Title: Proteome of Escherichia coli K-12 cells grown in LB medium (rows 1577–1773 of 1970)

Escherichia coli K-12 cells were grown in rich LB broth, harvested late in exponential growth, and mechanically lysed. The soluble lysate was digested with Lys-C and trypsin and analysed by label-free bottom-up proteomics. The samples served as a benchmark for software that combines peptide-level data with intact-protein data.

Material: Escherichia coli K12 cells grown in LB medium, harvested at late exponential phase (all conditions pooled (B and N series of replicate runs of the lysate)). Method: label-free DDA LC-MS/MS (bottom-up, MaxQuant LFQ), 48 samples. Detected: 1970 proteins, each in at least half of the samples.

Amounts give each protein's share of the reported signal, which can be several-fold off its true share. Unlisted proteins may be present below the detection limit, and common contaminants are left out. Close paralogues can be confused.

gene	protein name	share (ppm)	seen in
ygdG	Flap endonuclease Xni	13	45/48
zipA	Cell division protein ZipA	13	48/48
sixA	Phosphohistidine phosphatase SixA	13	41/48
pncA	Nicotinamidase	13	42/48
hemX	Protein HemX	13	40/48
purM	Phosphoribosylformylglycinamidine cyclo-ligase	13	36/48
ybdF	Uncharacterized protein YbdF	13	48/48
ruvA	Holliday junction branch migration complex subunit RuvA	13	38/48
nth	Endonuclease III	13	41/48
tcyN	L-cystine transport system ATP-binding protein TcyN	13	37/48
kch	Voltage-gated potassium channel Kch	13	41/48
ygiM	Uncharacterized protein YgiM	13	34/48
feaB	Phenylacetaldehyde dehydrogenase	13	41/48
moeB	Molybdopterin-synthase adenylyltransferase	13	42/48
fumD	Fumarase D	13	48/48
yajD	Putative HNH nuclease YajD	13	46/48
ebgR	HTH-type transcriptional regulator EbgR	13	42/48
ygdI	Uncharacterized lipoprotein YgdI	13	34/48
fhuA	Ferrichrome outer membrane transporter/phage receptor	13	27/48
ydgD	Uncharacterized serine protease YdgD	13	48/48
ygiB	UPF0441 protein YgiB	13	47/48
ybiV	Sugar phosphatase YbiV	13	43/48
ytfE	Iron-sulfur cluster repair protein YtfE	13	43/48
yjhG	D-xylonate dehydratase YjhG	12	45/48
allE	(S)-ureidoglycine aminohydrolase	12	40/48
rlpA	Endolytic peptidoglycan transglycosylase RlpA	12	32/48
ybiI	Uncharacterized protein YbiI	12	47/48
csiE	Stationary phase-inducible protein CsiE	12	40/48
holE	DNA polymerase III subunit theta	12	48/48
ilvB	Acetolactate synthase isozyme 1 large subunit	12	40/48
fdoH	Formate dehydrogenase-O iron-sulfur subunit	12	48/48
ycbZ	Putative Lon protease homolog	12	37/48
rep	ATP-dependent DNA helicase Rep	12	40/48
yceM	Putative oxidoreductase YceM	12	41/48
ascG	HTH-type transcriptional regulator AscG	12	41/48
xdhA	Putative xanthine dehydrogenase molybdenum-binding subunit XdhA	12	37/48
argD	Acetylornithine/succinyldiaminopimelate aminotransferase	12	42/48
srlR	Glucitol operon repressor	12	41/48
rcnR	Transcriptional repressor RcnR	12	48/48
tcdA	tRNA threonylcarbamoyladenosine dehydratase	12	41/48
frmB	S-formylglutathione hydrolase FrmB	12	41/48
rmuC	DNA recombination protein RmuC	12	45/48
dacB	D-alanyl-D-alanine carboxypeptidase DacB	12	41/48
agaR	Putative aga operon transcriptional repressor	12	40/48
rluA	Dual-specificity RNA pseudouridine synthase RluA	12	46/48
mazG	Nucleoside triphosphate pyrophosphohydrolase	12	41/48
galR	HTH-type transcriptional regulator GalR	12	40/48
apaG	Protein ApaG	12	44/48
lpoB	Penicillin-binding protein activator LpoB	12	35/48
rssB	Regulator of RpoS	11	39/48
ubiJ	Ubiquinone biosynthesis accessory factor UbiJ	11	41/48
wzzB	Chain length determinant protein	11	40/48
trmL	tRNA (cytidine(34)-2'-O)-methyltransferase	11	44/48
htpX	Protease HtpX	11	32/48
lpoA	Penicillin-binding protein activator LpoA	11	36/48
rdsA	Ribosomal RNA dihydrouridine synthase	11	40/48
hha	Hemolysin expression-modulating protein Hha	11	45/48
cytR	HTH-type transcriptional repressor CytR	11	43/48
nrdG	Anaerobic ribonucleoside-triphosphate reductase-activating protein	11	47/48
ruvB	Holliday junction branch migration complex subunit RuvB	11	39/48
yicH	AsmA family protein YicH	11	33/48
lipB	Octanoyltransferase	11	40/48
ulaR	HTH-type transcriptional regulator UlaR	11	39/48
hemW	Heme chaperone HemW	11	37/48
rnd	Ribonuclease D	11	42/48
lsrR	Transcriptional regulator LsrR	11	39/48
uspC	Universal stress protein C	11	36/48
yjgM	Uncharacterized N-acetyltransferase YjgM	11	40/48
yhiI	Uncharacterized protein YhiI	11	46/48
ubiX	Flavin prenyltransferase UbiX	11	38/48
mutT	8-oxo-dGTP diphosphatase	11	48/48
metB	Cystathionine gamma-synthase	11	41/48
rlmD	23S rRNA (uracil(1939)-C(5))-methyltransferase RlmD	11	43/48
btsR	Transcriptional regulatory protein BtsR	11	38/48
yjjX	Inosine/xanthosine triphosphatase	11	45/48
iscX	Protein IscX	11	29/48
greB	Transcription elongation factor GreB	11	42/48
frdC	Fumarate reductase subunit C	11	38/48
torT	Periplasmic protein TorT	11	33/48
ypfH	Esterase YpfH	11	39/48
rluE	Ribosomal large subunit pseudouridine synthase E	10	48/48
speC	Constitutive ornithine decarboxylase	10	39/48
metF	5,10-methylenetetrahydrofolate reductase	10	40/48
uidR	HTH-type transcriptional regulator UidR	10	41/48
ypdB	Transcriptional regulatory protein YpdB	10	37/48
mazF	Endoribonuclease toxin MazF	10	47/48
holC	DNA polymerase III subunit chi	10	42/48
yicS	Uncharacterized protein YicS	10	38/48
cedA	Cell division activator CedA	10	47/48
gcvA	Glycine cleavage system transcriptional activator	10	39/48
yefM	Antitoxin YefM	10	40/48
serB	Phosphoserine phosphatase	10	40/48
rcsF	Outer membrane lipoprotein RcsF	10	37/48
tamB	Translocation and assembly module subunit TamB	10	29/48
ilvA	L-threonine dehydratase biosynthetic IlvA	10	40/48
ycjY	Uncharacterized protein YcjY	10	41/48
lpxM	Lipid A biosynthesis myristoyltransferase	10	37/48
ddpA	Probable D,D-dipeptide-binding periplasmic protein DdpA	9.9	46/48
msbA	ATP-dependent lipid A-core flippase	9.9	35/48
envC	Murein hydrolase activator EnvC	9.9	28/48
dppF	Dipeptide transport ATP-binding protein DppF	9.9	33/48
rfaH	Transcription antitermination protein RfaH	9.9	45/48
aes	Acetyl esterase	9.8	42/48
argB	Acetylglutamate kinase	9.8	41/48
dnaC	Replicative helicase loader DnaC	9.7	47/48
slmA	Nucleoid occlusion factor SlmA	9.7	41/48
rnhA	Ribonuclease HI	9.6	47/48
fliH	Flagellar assembly protein FliH	9.6	47/48
fruA	PTS system fructose-specific EIIB'BC component	9.5	31/48
fliF	Flagellar M-ring protein	9.5	31/48
pspF	Psp operon transcriptional activator	9.5	42/48
kdpE	KDP operon transcriptional regulatory protein KdpE	9.4	40/48
dcm	DNA-cytosine methyltransferase	9.4	40/48
ybgC	Acyl-CoA thioester hydrolase YbgC	9.4	42/48
srkA	Stress response kinase A	9.4	36/48
mutL	DNA mismatch repair protein MutL	9.4	33/48
queD	6-carboxy-5,6,7,8-tetrahydropterin synthase	9.4	47/48
lrhA	Probable HTH-type transcriptional regulator LrhA	9.4	37/48
hycI	Hydrogenase 3 maturation protease	9.3	42/48
ycgJ	Uncharacterized protein YcgJ	9.2	42/48
atoC	Regulatory protein AtoC	9.1	42/48
rimI	[Ribosomal protein bS18]-alanine N-acetyltransferase	9	33/48
glnQ	Glutamine transport ATP-binding protein GlnQ	9	38/48
pitA	Low-affinity inorganic phosphate transporter PitA	9	29/48
mltG	Endolytic murein transglycosylase	8.9	31/48
narY	Respiratory nitrate reductase 2 beta chain	8.8	37/48
idnO	5-keto-D-gluconate 5-reductase	8.7	41/48
ydiJ	D-2-hydroxyglutarate dehydrogenase	8.7	34/48
hspQ	Heat shock protein HspQ	8.7	32/48
yqgF	Putative pre-16S rRNA nuclease	8.6	44/48
waaG	Lipopolysaccharide glucosyltransferase WaaG	8.6	38/48
rnk	Regulator of nucleoside diphosphate kinase	8.6	47/48
xylA	Xylose isomerase	8.6	42/48
holD	DNA polymerase III subunit psi	8.6	44/48
birA	Bifunctional ligase/repressor BirA	8.5	42/48
glgS	Surface composition regulator	8.5	42/48
ggaR	HTH-type transcriptional regulator GgaR	8.5	37/48
csdA	Cysteine desulfurase CsdA	8.5	39/48
fldB	Flavodoxin 2	8.5	39/48
lepB	Signal peptidase I	8.4	27/48
alkA	DNA-3-methyladenine glycosylase 2	8.4	27/48
atpB	ATP synthase subunit a	8.4	25/48
radA	DNA repair protein RadA	8.1	37/48
sfsA	Sugar fermentation stimulation protein A	8.1	39/48
cohE	Prophage repressor CohE	8.1	43/48
yagU	Inner membrane protein YagU	8.1	32/48
sbcC	Nuclease SbcCD subunit C	8.1	39/48
gntK	Thermoresistant gluconokinase	8	30/48
nei	Endonuclease 8	8	41/48
lptE	LPS-assembly lipoprotein LptE	8	34/48
purE	N5-carboxyaminoimidazole ribonucleotide mutase	8	44/48
recC	RecBCD enzyme subunit RecC	8	38/48
hda	DnaA regulatory inactivator Hda	8	42/48
basR	Transcriptional regulatory protein BasR	8	30/48
ybbO	Uncharacterized oxidoreductase YbbO	8	31/48
pxpA	5-oxoprolinase subunit A	7.9	41/48
ade	Adenine deaminase	7.9	35/48
yciU	Putative double-stranded DNA mimic protein YciU	7.8	41/48
ftsK	DNA translocase FtsK	7.8	31/48
yqaB	Fructose-1-phosphate phosphatase YqaB	7.8	33/48
yjiE	HTH-type transcriptional regulator YjiE	7.8	40/48
ykgF	Uncharacterized electron transport protein YkgF	7.7	37/48
ybhP	Uncharacterized protein YbhP	7.7	41/48
btuR	Corrinoid adenosyltransferase	7.6	40/48
yodC	Uncharacterized protein YodC	7.6	34/48
cmoM	tRNA 5-carboxymethoxyuridine methyltransferase	7.5	42/48
yjeI	Uncharacterized protein YjeI	7.5	29/48
ariR	Probable two-component-system connector protein AriR	7.5	30/48
waaB	Lipopolysaccharide 1,6-galactosyltransferase	7.4	41/48
mreC	Cell shape-determining protein MreC	7.4	31/48
pabC	Aminodeoxychorismate lyase	7.4	39/48
acpS	Holo-[acyl-carrier-protein] synthase	7.3	43/48
zntA	Zinc/cadmium/lead-transporting P-type ATPase	7.2	28/48
nudL	Uncharacterized Nudix hydrolase NudL	7.2	42/48
ratA	Ribosome association toxin RatA	7.2	41/48
yoaH	UPF0181 protein YoaH	7.2	36/48
yiaG	Uncharacterized HTH-type transcriptional regulator YiaG	7.2	40/48
phoB	Phosphate regulon transcriptional regulatory protein PhoB	6.9	37/48
fliI	Flagellum-specific ATP synthase	6.8	33/48
mazE	Antitoxin MazE	6.8	46/48
fadD	Long-chain-fatty-acid--CoA ligase	6.8	40/48
kefG	Glutathione-regulated potassium-efflux system ancillary protein KefG	6.8	33/48
yaeQ	Uncharacterized protein YaeQ	6.8	36/48
fdnG	Formate dehydrogenase, nitrate-inducible, major subunit	6.8	32/48
yfhH	Uncharacterized HTH-type transcriptional regulator YfhH	6.7	41/48
yjjU	Uncharacterized protein YjjU	6.7	36/48
pspB	Phage shock protein B	6.7	41/48
fadI	3-ketoacyl-CoA thiolase FadI	6.7	35/48
tusB	Protein TusB	6.6	39/48
yjcE	Uncharacterized Na(+)/H(+) exchanger YjcE	6.6	32/48
ompF	Outer membrane porin F	6.6	36/48
modC	Molybdenum import ATP-binding protein ModC	6.6	31/48
yeaY	Uncharacterized lipoprotein YeaY	6.4	27/48
pncB	Nicotinate phosphoribosyltransferase	6.4	32/48
mobA	Molybdenum cofactor guanylyltransferase	6.4	34/48
zntR	HTH-type transcriptional regulator ZntR	6.4	28/48
yfhL	Ferredoxin YfhL	6.4	31/48